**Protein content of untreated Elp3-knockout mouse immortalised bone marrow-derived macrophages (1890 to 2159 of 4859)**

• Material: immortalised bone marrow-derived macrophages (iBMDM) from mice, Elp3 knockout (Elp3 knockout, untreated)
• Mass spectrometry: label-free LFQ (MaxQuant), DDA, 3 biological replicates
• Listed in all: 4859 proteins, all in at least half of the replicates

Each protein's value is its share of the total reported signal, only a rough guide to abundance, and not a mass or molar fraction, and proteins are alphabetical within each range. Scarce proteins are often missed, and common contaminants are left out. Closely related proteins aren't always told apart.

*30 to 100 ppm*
Gene name	Name
Aaas	Aladin
Abi1	Abl interactor 1
Abracl	Costars family protein ABRACL
Acap1	Arf-GAP with coiled-coil, ANK repeat and PH domain-containing protein 1
Acbd3	Golgi resident protein GCP60
Acsf3	Malonate--CoA ligase ACSF3, mitochondrial
Adam15	Disintegrin and metalloproteinase domain-containing protein 15
Adh5	Alcohol dehydrogenase class-3
Aen	Apoptosis-enhancing nuclease
Ahsa1	Activator of 90 kDa heat shock protein ATPase homolog 1
Akr1c13	Aldo-keto reductase family 1 member C13
Ankle2	Ankyrin repeat and LEM domain-containing protein 2
Ankrd52	Serine/threonine-protein phosphatase 6 regulatory ankyrin repeat subunit C
Ap2b1	AP-2 complex subunit beta
Apobr	Apolipoprotein B receptor
Apoo	MICOS complex subunit Mic26
Arfgap1	ADP-ribosylation factor GTPase-activating protein 1
Arfgap2	ADP-ribosylation factor GTPase-activating protein 2
Arhgap30	Rho GTPase-activating protein 30
Arpc5l	Actin-related protein 2/3 complex subunit 5-like protein
Asl	Argininosuccinate lyase
Atrx	Transcriptional regulator ATRX
Bacc1	BPTF-associated chromatin complex component 1
Bag2	BAG family molecular chaperone regulator 2
Bax	Apoptosis regulator BAX
Brcc3	Lys-63-specific deubiquitinase BRCC36
Brox	BRO1 domain-containing protein BROX
Brpf1	Peregrin
Bud23	18S rRNA (guanine-N(7))-methyltransferase
Casc3	Protein CASC3
Casp3	Caspase-3
Casp8	Caspase-8
Cast	Calpastatin
Cbll1	E3 ubiquitin-protein ligase Hakai
Ccar1	Cell division cycle and apoptosis regulator protein 1
Ccdc124	Coiled-coil domain-containing protein 124
Ccdc93	Coiled-coil domain-containing protein 93
Cd180	CD180 antigen
Cd48	CD48 antigen
Cdc20	Cell division cycle protein 20 homolog
Cdk11b	Cyclin-dependent kinase 11B
Clasp2	CLIP-associating protein 2
Clptm1	Putative lipid scramblase CLPTM1
Copb2	Coatomer subunit beta'
Cops3	COP9 signalosome complex subunit 3
Coro1b	Coronin-1B
Cpne1	Copine-1
Cpsf3	Cleavage and polyadenylation specificity factor subunit 3
Crlf3	Cytokine receptor-like factor 3
Csnk1d/Csnk1e	Casein kinase I isoform delta
Cwc15	Spliceosome-associated protein CWC15 homolog
Cxxc1	CXXC-type zinc finger protein 1
Dars2	Aspartate--tRNA ligase, mitochondrial
Dctn2	Dynactin subunit 2
Dgcr8	Microprocessor complex subunit DGCR8
Dglucy	D-glutamate cyclase, mitochondrial
Dhfr	Dihydrofolate reductase
Dhx30	ATP-dependent RNA helicase DHX30
Dimt1	Dimethyladenosine transferase
Dnajc11	DnaJ homolog subfamily C member 11
Dnmt3a	DNA (cytosine-5)-methyltransferase 3A
Dok3	Docking protein 3
Dpp9	Dipeptidyl peptidase 9
Dus2	tRNA-dihydrouridine(20) synthase [NAD(P)+]-like
Ehbp1l1	EH domain-binding protein 1-like protein 1
Eif1/Eif1b	Eukaryotic translation initiation factor 1
Eif1a	Eukaryotic translation initiation factor 1A
Emc2	ER membrane protein complex subunit 2
Eml4	Echinoderm microtubule-associated protein-like 4
Eps15l1	Epidermal growth factor receptor substrate 15-like 1
Eri1	3'-5' exoribonuclease 1
Etf1	Eukaryotic peptide chain release factor subunit 1
Ewsr1	RNA-binding protein EWS
Exosc1	Exosome complex component CSL4
Ezh2	Histone-lysine N-methyltransferase EZH2
Fads1	Acyl-CoA (8-3)-desaturase
Faf2	FAS-associated factor 2
Far1	Fatty acyl-CoA reductase 1
Fcgr2	Low affinity immunoglobulin gamma Fc region receptor II
Fech	Ferrochelatase, mitochondrial
Fgd3	FYVE, RhoGEF and PH domain-containing protein 3
Foxk1	Forkhead box protein K1
Gatad2a	Transcriptional repressor p66 alpha
Gcdh	Glutaryl-CoA dehydrogenase, mitochondrial
Gemin5	Gem-associated protein 5
Gipc1	PDZ domain-containing protein GIPC1
Glipr1	Glioma pathogenesis-related protein 1
Glrx2	Glutaredoxin-2, mitochondrial
Gopc	Golgi-associated PDZ and coiled-coil motif-containing protein
Gpatch8	G patch domain-containing protein 8
Gphn	Gephyrin
Gpkow	G-patch domain and KOW motifs-containing protein
Gsk3a	Glycogen synthase kinase-3 alpha
Gtf2f2	General transcription factor IIF subunit 2
Gtpbp4	GTP-binding protein 4
Hacd3	Very-long-chain (3R)-3-hydroxyacyl-CoA dehydratase 3
Hax1	HCLS1-associated protein X-1
Hectd1	E3 ubiquitin-protein ligase HECTD1
Hgs	Hepatocyte growth factor-regulated tyrosine kinase substrate
Hibch	3-hydroxyisobutyryl-CoA hydrolase, mitochondrial
Hp1bp3	Heterochromatin protein 1-binding protein 3
Hsd17b11	Estradiol 17-beta-dehydrogenase 11
Ipo9	Importin-9
Irf3	Interferon regulatory factor 3
Kif3b	Kinesin-like protein KIF3B
Kifc1	Kinesin-like protein KIFC1
Larp4b	La-related protein 4B
Ldlr	Low-density lipoprotein receptor
Lhpp	Phospholysine phosphohistidine inorganic pyrophosphate phosphatase
Lig3	DNA ligase 3
Lims1	LIM and senescent cell antigen-like-containing domain protein 1
Lrch4	Leucine-rich repeat and calponin homology domain-containing protein 4
Lsg1	Large subunit GTPase 1 homolog
Mapre2	Microtubule-associated protein RP/EB family member 2
Mcts1/Mcts2	Malignant T-cell-amplified sequence 1
Mcu	Calcium uniporter protein, mitochondrial
Meaf6	Chromatin modification-related protein MEAF6
Med15	Mediator of RNA polymerase II transcription subunit 15
Mepce	7SK snRNA methylphosphate capping enzyme
Mipep	Mitochondrial intermediate peptidase
Mob1a	MOB kinase activator 1A
Mpst	3-mercaptopyruvate sulfurtransferase
Mre11	Double-strand break repair protein MRE11
Mrpl30	Large ribosomal subunit protein uL30m
Mrpl39	Large ribosomal subunit protein mL39
Mrpl45	Large ribosomal subunit protein mL45
Mrpl46	Large ribosomal subunit protein mL46
Mrpl50	Large ribosomal subunit protein mL50
Mrps18b	Small ribosomal subunit protein mS40
Msh2	DNA mismatch repair protein Msh2
Mta1	Metastasis-associated protein MTA1
Mtmr12	Myotubularin-related protein 12
Naxe	NAD(P)H-hydrate epimerase
Ndc1	Nucleoporin NDC1
Ndufa13	NADH dehydrogenase [ubiquinone] 1 alpha subcomplex subunit 13
Ndufb7	NADH dehydrogenase [ubiquinone] 1 beta subcomplex subunit 7
Ndufs1	NADH-ubiquinone oxidoreductase 75 kDa subunit, mitochondrial
Nfkbib	NF-kappa-B inhibitor beta
Nipsnap3b	Protein NipSnap homolog 3B
Nln	Neurolysin, mitochondrial
Nmral1	NmrA-like family domain-containing protein 1
Nol11	Nucleolar protein 11
Nol8	Nucleolar protein 8
Npc1	NPC intracellular cholesterol transporter 1
Nqo1	NAD(P)H dehydrogenase [quinone] 1
Nqo2	Ribosyldihydronicotinamide dehydrogenase [quinone]
Nup188	Nucleoporin NUP188
Nup214	Nuclear pore complex protein Nup214
Nup50	Nuclear pore complex protein Nup50
Nxf1	Nuclear RNA export factor 1
Pafah1b1	Platelet-activating factor acetylhydrolase IB subunit beta
Papss1	Bifunctional 3'-phosphoadenosine 5'-phosphosulfate synthase 1
Parvb	Beta-parvin
Pbk	Lymphokine-activated killer T-cell-originated protein kinase
Pdcl3	Phosducin-like protein 3
Pea15	Astrocytic phosphoprotein PEA-15
Pex19	Peroxisomal biogenesis factor 19
Pfkl	ATP-dependent 6-phosphofructokinase, liver type
Pgrmc1	Membrane-associated progesterone receptor component 1
Picalm	Phosphatidylinositol-binding clathrin assembly protein
Pigs	GPI-anchor transamidase component PIGS
Pigt	GPI-anchor transamidase component PIGT
Pip4k2a	Phosphatidylinositol 5-phosphate 4-kinase type-2 alpha
Pkn1	Serine/threonine-protein kinase N1
Plp2	Proteolipid protein 2
Polr1e	DNA-directed RNA polymerase I subunit RPA49
Polr2b	DNA-directed RNA polymerase II subunit RPB2
Ppan	Suppressor of SWI4 1 homolog
Ppat	Amidophosphoribosyltransferase
Ppie	Peptidyl-prolyl cis-trans isomerase E
Ppig	Peptidyl-prolyl cis-trans isomerase G
Ppm1a	Protein phosphatase 1A
Ppp1r11	E3 ubiquitin-protein ligase PPP1R11
Ppp1r2	Protein phosphatase inhibitor 2
Ppp1r7	Protein phosphatase 1 regulatory subunit 7
Ppp1r9b	Neurabin-2
Ppp3cb	Serine/threonine-protein phosphatase 2B catalytic subunit beta isoform
Ppp6c	Serine/threonine-protein phosphatase 6 catalytic subunit
Prkacb	cAMP-dependent protein kinase catalytic subunit beta
Prkci	Protein kinase C iota type
Prmt7	Protein arginine N-methyltransferase 7
Prpf18	Pre-mRNA-splicing factor 18
Psen1	Presenilin-1
Psma4	Proteasome subunit alpha type-4
Psmd14	26S proteasome non-ATPase regulatory subunit 14
Psmd4	26S proteasome non-ATPase regulatory subunit 4
Ptgr3	Prostaglandin reductase-3
Ptpmt1	Phosphatidylglycerophosphatase and protein-tyrosine phosphatase 1
Pura	Transcriptional activator protein Pur-alpha
Q3TQI7	Splicing factor C9orf78 homolog
Qki	KH domain-containing RNA-binding protein QKI
Qtrt1	Queuine tRNA-ribosyltransferase catalytic subunit 1
Rab3gap1	Rab3 GTPase-activating protein catalytic subunit
Rab9a	Ras-related protein Rab-9A
Rabggta	Geranylgeranyl transferase type-2 subunit alpha
Rabl3	Rab-like protein 3
Ralb	Ras-related protein Ral-B
Rars2	Probable arginine--tRNA ligase, mitochondrial
Rbm25	RNA-binding protein 25
Rbm28	RNA-binding protein 28
Relch	RAB11-binding protein RELCH
Rexo2	Oligoribonuclease, mitochondrial
Rpa2	Replication protein A 32 kDa subunit
Rpp40	Ribonuclease P protein subunit p40
Rttn	Rotatin
Rwdd1	RWD domain-containing protein 1
Sdcbp	Syntenin-1
Sdhaf2	Succinate dehydrogenase assembly factor 2, mitochondrial
Sec23a	Protein transport protein Sec23A
Septin7	Septin-7
Setd1a	Histone-lysine N-methyltransferase SETD1A
Sf3b6	Splicing factor 3B subunit 6
Shmt1	Serine hydroxymethyltransferase, cytosolic
Siae	Sialate O-acetylesterase
Sin3a	Paired amphipathic helix protein Sin3a
Sipa1	Signal-induced proliferation-associated protein 1
Slc25a11	Mitochondrial 2-oxoglutarate/malate carrier protein
Slc25a3	Solute carrier family 25 member 3
Slc25a4	ADP/ATP translocase 1
Slu7	Pre-mRNA-splicing factor SLU7
Smc1a	Structural maintenance of chromosomes protein 1A
Snrpc	U1 small nuclear ribonucleoprotein C
Snx9	Sorting nexin-9
Spn	Leukosialin
Srp9	Signal recognition particle 9 kDa protein
Stambpl1	AMSH-like protease
Strn4	Striatin-4
Stx16	Syntaxin-16
Stxbp2	Syntaxin-binding protein 2
Synj2bp	Synaptojanin-2-binding protein
Taok3	Serine/threonine-protein kinase TAO3
Tfip11	Tuftelin-interacting protein 11
Timm29	Mitochondrial import inner membrane translocase subunit Tim29
Tiprl	TIP41-like protein
Tmem30a	Cell cycle control protein 50A
Tomm34	Mitochondrial import receptor subunit TOM34
Top2a	DNA topoisomerase 2-alpha
Tor1a	Torsin-1A
Trip12	E3 ubiquitin-protein ligase TRIP12
Trmt2a	tRNA (uracil-5-)-methyltransferase homolog A
Trmt5	tRNA (guanine(37)-N(1))-methyltransferase
Trpv2	Transient receptor potential cation channel subfamily V member 2
Twf1	Twinfilin-1
Txnrd2	Thioredoxin reductase 2, mitochondrial
Tyms	Thymidylate synthase
Ugp2	UTP--glucose-1-phosphate uridylyltransferase
Uqcc1	Ubiquinol-cytochrome c reductase complex assembly factor 1
Uqcrh	Cytochrome b-c1 complex subunit 6, mitochondrial
Urod	Uroporphyrinogen decarboxylase
Uso1	General vesicular transport factor p115
Usp10	Ubiquitin carboxyl-terminal hydrolase 10
Usp4	Ubiquitin carboxyl-terminal hydrolase 4
Utp11	Probable U3 small nucleolar RNA-associated protein 11
Utp20	Small subunit processome component 20 homolog
Utp25	U3 small nucleolar RNA-associated protein 25 homolog
Vbp1	Prefoldin subunit 3
Vdac3	Non-selective voltage-gated ion channel VDAC3
Virma	Protein virilizer homolog
Vps13b	Intermembrane lipid transfer protein VPS13B
Vwa5a	von Willebrand factor A domain-containing protein 5A
Wdfy2	WD repeat and FYVE domain-containing protein 2
Wdr75	WD repeat-containing protein 75
Ydjc	Carbohydrate deacetylase
Yif1b	Protein YIF1B
Ythdf3	YTH domain-containing family protein 3
Zcchc7	Zinc finger CCHC domain-containing protein 7
Zfp36l2	mRNA decay activator protein ZFP36L2
Znf638	Zinc finger protein 638
Znrf2	E3 ubiquitin-protein ligase ZNRF2
Zyx	Zyxin